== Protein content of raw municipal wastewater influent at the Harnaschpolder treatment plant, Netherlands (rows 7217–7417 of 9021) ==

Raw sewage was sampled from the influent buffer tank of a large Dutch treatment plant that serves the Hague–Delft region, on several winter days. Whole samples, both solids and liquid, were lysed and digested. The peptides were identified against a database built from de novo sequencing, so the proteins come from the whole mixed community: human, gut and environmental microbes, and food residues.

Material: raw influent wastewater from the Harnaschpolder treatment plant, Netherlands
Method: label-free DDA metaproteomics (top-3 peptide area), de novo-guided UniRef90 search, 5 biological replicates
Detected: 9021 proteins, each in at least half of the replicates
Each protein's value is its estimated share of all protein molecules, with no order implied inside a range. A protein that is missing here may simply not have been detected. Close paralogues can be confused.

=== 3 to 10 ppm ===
Succinate dehydrogenase flavoprotein subunit (A0A031GTL4)
Bifunctional inhibitor/plant lipid transfer protein/seed storage helical domain-containing protein (A0A0E0ML83) from Oryza punctata
Cyclodextrin-binding protein (A0A1C5LJP1)
Phosphoglycerate kinase (A0A1C5NV99)
Flagellin (A0A1C5SMT4)
Aspartate-semialdehyde dehydrogenase (A0A1G6ACI4)
Cold shock protein 2 (A0A1M4NEJ7)
S-adenosylmethionine synthase (A0A1Q6FZ36)
Chaperonin GroEL (A0A1U9JN82)
Reverse rubrerythrin-1 (A0A1V2M7F5)
Aldehyde dehydrogenase (A0A2N6FXM1)
ATP-dependent Clp protease proteolytic subunit (A0A316PI48)
enoyl-CoA hydratase (A0A3B7M7Q4)
ATP synthase subunit beta (A0A3B8P1M2)
Phosphoenolpyruvate carboxykinase (ATP) (A0A3D0X8V7)
Acetyl-CoA acetyltransferase (A0A3D5KYP2)
Patatin (A0A3Q7HK00) from Solanum lycopersicum
Flagellin (A0A3R6KUF0)
Ubiquinol cytochrome c oxidoreductase PetABC membrane-bound cytochrome c subunit (A0A494T6L4)
NADH:quinone oxidoreductase I chain G (A0A494TGA0)
Elongation factor Tu (A0A522S6P7)
Glyceraldehyde-3-phosphate dehydrogenase (A0A522SC13)
ABC-type glycerol-3-phosphate transport system substrate-binding protein (A0A542AJD2)
OmpW family protein (A0A5C7ZH29)
sn-glycerol-3-phosphate ABC transporter ATP-binding protein UgpC (A0A5Q3HHR1)
Pyruvate:ferredoxin oxidoreductase (A0A6N9P8G7)
Transcription termination factor Rho (A0A7X6HV98)
Hydroxylamine reductase (A0A7X7X2A9)
Phosphoenolpyruvate carboxykinase (ATP) (A0A832F9Y4)
ABC transporter substrate-binding protein (A0A851I7V3)
Glyceraldehyde 3-phosphate dehydrogenase NAD(P) binding domain-containing protein (A0A8I5TRN2) from Pongo abelii
Elongation factor Tu (A0A928LIR5)
F0F1 ATP synthase subunit alpha (A0A952YGI0)
F0F1 ATP synthase subunit alpha (A0A963L374)
Aconitate hydratase B (A0A966U1Z0)
TonB-dependent receptor (A0A970D7R6)
OmpA family protein (A0A975VKD7)
Thiol peroxidase (A0A9E0GQY5)
Alkyl hydroperoxide reductase C (A0A9E0K034)
Amino acid/amide ABC transporter substrate-binding protein HAAT family (Aave_3159) from Paracidovorax citrulli
Isocitrate lyase (aceA) from Ephemeroptericola cinctiostellae
Adenylate kinase (adk) from Afipia massiliensis
Hydrogenase 2 large subunit (AF76_05960) from Aliarcobacter butzleri
Alkyl hydroperoxide reductase C (ahpC) from Escherichia coli
Alkyl hydroperoxide reductase C (ahpC_2) from Klebsiella variicola
Arginine and ornithine binding protein (artJ) from Aeromonas schubertii
ATP synthase subunit beta (atpD) from Delftia acidovorans
Basic 2S albumin (ba) from Helianthus annuus
Glyceraldehyde-3-phosphate dehydrogenase (BG261_08800) from Floricoccus tropicus
Dehydrogenase E1 component family protein (BHF72_0154) from Cloacibacterium normanense
RNA recognition motif family protein (BHF72_2222) from Cloacibacterium normanense
Aminotransferase (BHV80_07810) from Phocaeicola vulgatus
Male-type abc sugar transport system periplasmic component (BISA_1666) from Bifidobacterium saguini
Acyl-CoA dehydrogenase (BKE30_03640) from Alkanindiges hydrocarboniclasticus
ABC transporter substrate-binding protein (BLONGUMMC1_01907) from Bifidobacterium longum
2 3 4 5-tetrahydropyridine-2 6-dicarboxylate N-s uccinyltransferase (BN863_7580) from Formosa agariphila
Aldehyde dehydrogenase (C6570_02360) from Ottowia oryzae
Porin domain-containing protein (C6P64_01000) from Malikia granosa
catechol 1 2-dioxygenase (catA) from Acinetobacter terrae
Catabolite control protein A (ccpA) from Trichococcus flocculiformis
Corneodesmosin (CDSN) from Homo sapiens
ABC transporter solute-binding protein (CLOHYLEM_05055) from [Clostridium] hylemonae
ATP-dependent Clp protease proteolytic subunit (clpP) from Paraprevotella clara
ATP-dependent Clp protease proteolytic subunit (clpP) from Pseudoprevotella muciniphila
ATP-dependent Clp protease proteolytic subunit (clpP) from Alloprevotella rava
UvrABC system protein A (CP963_01965) from Arcobacter cloacae
Single-stranded DNA-binding protein (CP963_04125) from Arcobacter cloacae
OmpA-like domain-containing protein (CRU91_01750) from Aliarcobacter vitoriensis
DNA-directed RNA polymerase subunit beta (D3IDH3)
Heat resistance protein YfdX1 (D7V21_15880) from Acinetobacter guerrae
Chaperone protein DnaK (dnaK) from Limnohabitans radicicola
Nitrate reductase subunit alpha (DRB17_04500) from Ferruginivarius sediminum
Carbon starvation protein A (DW142_02565) from Mediterraneibacter gnavus
Flagellin (DW811_04920) from Lachnospira eligens
TonB-dependent receptor (DXB80_07455) from Segatella copri
Enolase (eno) from Weeksella virosa
Enolase (eno) from Anaerosporobacter mobilis
Enolase (eno) from Arcobacter acticola
Uncharacterized protein (ERS852395_02064) from Blautia obeum
S-layer homology domain-containing protein (F2Y51_24300) from Phocaeicola dorei
Long-chain-fatty-acid--CoA ligase (F945_00235) from Acinetobacter rudis
Elongation factor G (fusA) from Lachnoclostridium phytofermentans
Glyceraldehyde-3-phosphate dehydrogenase, testis-specific (GAPDHS) from Homo sapiens
NAD-specific glutamate dehydrogenase (gdhB) from Bacteroides fragilis
OmpA family protein (GIX10_06425) from Acinetobacter faecalis
Citrate synthase (gltA) from Pseudomonas flexibilis
Glutamate synthase large subunit (gltB) from Arcobacter acticola
Cupin type-1 domain-containing protein (GQ55_9G140000) from Panicum hallii
Chaperonin GroEL (groEL) from Permianibacter aggregans
SusC/RagA family protein (HYN56_19695) from Flavobacterium crocinum
Fused isobutyryl-CoA mutase (icmF) from Candidatus Defluviicoccus seviourii
branched-chain-amino-acid transaminase (ilvE) from Phocaeicola vulgatus
[Fe-S] cluster assembly scaffold protein (iscU) from Arcobacter suis
OmpA family protein (J1M35_15045) from Ottowia testudinis
Porin (JC965_18045) from Aeromonas caviae
Maltoporin (lamB) from Vibrio viridaestus
Maltoporin LamB (lamB) from Aeromonas media
2-isopropylmalate synthase (leuA) from Malaciobacter molluscorum
Myosin heavy chain skeletal muscle adult-like (LOC107322045) from Coturnix japonica
Elongation factor Tu (LOC107482675) from Arachis duranensis
Catalase (LX59_02429) from Azomonas agilis
Cysteine proteinase inhibitor (M1A5Q3) from Solanum tuberosum
ABC transporter solute-binding protein family 1 (MCC10015_2121) from Bifidobacterium longum
Myosin-3 (MYH3) from Homo sapiens
Trigger factor (N8VZU3)
Major outer membrane protein (NGX11_01835) from Aliarcobacter cryaerophilus
Ribonucleoside-diphosphate reductase (nrdA) from Aliarcobacter cibarius
linoleate 9S-lipoxygenase (O24376) from Solanum tuberosum
Biotin attachment protein (oadA2) from Arcobacter ellisii
Peptidoglycan-associated protein (pal_2) from Kluyvera cryocrescens
Probable cytosol aminopeptidase (pepA) from Arcobacter cloacae
Phosphoglycerate kinase (pgk) from Roseburia porci
Phosphoglycerate kinase (pgk) from Carnobacterium maltaromaticum
Inorganic pyrophosphatase manganese-dependent (ppaB) from Aliarcobacter trophiarum
Pyruvate phosphate dikinase (ppdK) from Blautia obeum
Pyruvate phosphate dikinase (ppdK) from Hominilimicola fabiformis
Pyruvate phosphate dikinase (ppdK) from Vescimonas fastidiosa
Cupin type-1 domain-containing protein (PVAP13_9NG175000) from Panicum virgatum
Cupin type-1 domain-containing protein (QVD17_17243) from Tagetes erecta
ATP-dependent Clp protease proteolytic subunit (R5GKP6)
Flagellin (R5YAR5)
Nucleotidyltransferase family protein (R6XWQ7)
Triosephosphate isomerase (R6YME0)
GGGtGRT protein (RHOM_08555) from Roseburia hominis
Peptidyl-prolyl cis-trans isomerase (RJG51_04720) from Arcobacter sp. AZ-2023
Flagellin (ROSEINA2194_00384) from Roseburia inulinivorans
Large ribosomal subunit protein bL9 (rplI) from Neisseria elongata
Large ribosomal subunit protein uL11 (rplK) from Phocaeicola vulgatus
Large ribosomal subunit protein bL27 (rpmA) from Streptococcus pneumoniae
DNA-directed RNA polymerase subunit alpha (rpoA) from Paraperlucidibaca baekdonensis
Outer membrane protein (Porin) (SAMN02982919_01470) from Giesbergeria anulus
Elongation factor Tu (SAMN04489707_10581) from Paenacidovorax caeni
Alcohol dehydrogenase (SAMN05216287_3814) from Pseudomonas kuykendallii
S1 motif domain-containing protein (SAMN05216375_11360) from Trichococcus ilyis
Formate acetyltransferase (SAMN05421734_10581) from Pelagirhabdus alkalitolerans
Malate dehydrogenase (Oxaloacetate-decarboxylating)(NADP+) (SAMN05421749_103453) from Acinetobacter marinus
Single-stranded DNA-binding protein (ssb) from Aliarcobacter butzleri
Triosephosphate isomerase (TPI1) from Pongo abelii
Triosephosphate isomerase (TPI1) from Homo sapiens
Triosephosphate isomerase (TPI1) from Gorilla gorilla
Elongation factor Tu (tuf) from Cellulophaga lytica
Elongation factor Tu (tuf) from Caldalkalibacillus thermarum
Elongation factor Tu (tuf) from Natribacillus halophilus
Elongation factor Tu (tuf) from Marinococcus luteus
major outer membrane protein (UniRef100_UPI0008259CE6)
50S ribosomal protein L6 (UniRef100_UPI000934A648)
nickel-dependent hydrogenase large subunit (UniRef100_UPI0011649258)
flagellin (UniRef100_UPI0011E020A5)
pyruvate kinase PykF (UniRef100_UPI00148B14BD)
polyribonucleotide nucleotidyltransferase (UniRef100_UPI0016541D6F)
nickel-dependent hydrogenase large subunit (UniRef100_UPI001ED9FD0A)
nickel-dependent hydrogenase large subunit (UniRef100_UPI001EDDED4D)
50S ribosomal protein L11 (UniRef100_UPI0026DCC625)
hypothetical protein (UniRef90_UPI00023762F0)
patatin-08-like (UniRef90_UPI0002BCBD66)
DNA-directed RNA polymerase subunit beta' (UniRef90_UPI0004245CA4)
adenylate kinase (UniRef90_UPI0004675062)
aspartate--tRNA ligase (UniRef90_UPI00046AE9F1)
aspartate-semialdehyde dehydrogenase (UniRef90_UPI00048F6A38)
nitrate reductase subunit alpha (UniRef90_UPI000691D197)
myosin-7-like (UniRef90_UPI000939FA21)
acetyl-CoA C-acetyltransferase (UniRef90_UPI00098891DA)
fumarate reductase/succinate dehydrogenase flavoprotein subunit (UniRef90_UPI0009BA1C11)
thiol peroxidase (UniRef90_UPI000AC79539)
pyruvate phosphate dikinase (UniRef90_UPI000E4FB8CD)
porin (UniRef90_UPI000EAF8E87)
alkyl hydroperoxide reductase subunit C (UniRef90_UPI00101DFE49)
hypothetical protein (UniRef90_UPI00105635C3)
Keratin 1 (UniRef90_UPI0010C934BA)
formate C-acetyltransferase (UniRef90_UPI001107B200)
TonB-dependent receptor (UniRef90_UPI0011DCA82B)
fused isobutyryl-CoA mutase/GTPase IcmF (UniRef90_UPI00124B365D)
pyruvate:ferredoxin (flavodoxin) oxidoreductase (UniRef90_UPI001682A1B2)
flagellin (UniRef90_UPI0019920D46)
flagellin (UniRef90_UPI0019C92EB0)
outer membrane beta-barrel protein (UniRef90_UPI001AE5FAFB)
FAD-dependent oxidoreductase (UniRef90_UPI001BCF2705)
class II fructose-bisphosphate aldolase (UniRef90_UPI001BDABD9E)
porin (UniRef90_UPI001C1029E0)
isocitrate lyase (UniRef90_UPI001E43AD2E)
3-oxoacyl-ACP reductase (UniRef90_UPI00235EDCF8)
alkyl sulfatase dimerization domain-containing protein (UniRef90_UPI00237E45C3)
cold-shock protein (UniRef90_UPI0023810159)
hypothetical protein (UniRef90_UPI0023A91227)
pyruvate:ferredoxin (flavodoxin) oxidoreductase (UniRef90_UPI002490774F)
porin (UniRef90_UPI00257AAEB9)
GTP-binding protein (UniRef90_UPI00257D69D1)
L-fucose isomerase (UniRef90_UPI0026DA9C6A)
branched-chain amino acid aminotransferase (UniRef90_UPI00272C80CC)
molecular chaperone DnaK (UniRef90_UPI002738007E)
DNA-directed RNA polymerase subunit beta' (UniRef90_UPI00273EF471)
RagB/SusD family nutrient uptake outer membrane protein (UniRef90_UPI0027E34ED8)
elongation factor G (UniRef90_UPI00286F47CA)
NAD(P)-binding domain-containing protein (UniRef90_UPI0028A678E0)
SusC/RagA family TonB-linked outer membrane protein (UniRef90_UPI0028B0985D)
formate--tetrahydrofolate ligase (UniRef90_UPI0028DFE41F)
carbon starvation CstA family protein (UniRef90_UPI002942471C)
outer membrane protein Omp38 (UniRef90_UPI002A91C586)
single-stranded DNA-binding protein (UniRef90_UPI002B252093)
UvrABC system protein A (uvrA) from Aliarcobacter thereius
enoyl-CoA hydratase (X0QH87)